CG15347-RB (LP18071p), Drosophila melanogaster

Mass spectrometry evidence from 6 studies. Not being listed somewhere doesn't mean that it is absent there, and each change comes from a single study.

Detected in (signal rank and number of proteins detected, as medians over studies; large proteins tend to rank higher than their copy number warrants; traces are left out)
* prepupa; no. 270 of 6900 (1 study)
* larva; no. 350 of 5100 (2 studies, 220 to 480)
* whole body; no. 460 of 4300 (2 studies, 390 to 520)
* midgut; no. 340 of 1400 (1 study)

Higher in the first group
* POLγ exonuclease-deficient mtDNA mutator vs tamas wild-type control, in fat body of third instar Drosophila melanogaster larvae: 27× (n=4)

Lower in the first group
* P. entomophila infection (6 h) vs uninfected, in dissected guts of adult male Drosophila melanogaster: 1.8× (n=5)
* P. entomophila infection (16 h) vs uninfected, in dissected guts of adult male Drosophila melanogaster: 2.1× (n=5)
* P. entomophila infection (16 h) vs uninfected, in dissected guts of adult female Drosophila melanogaster: 3.4× (n=5)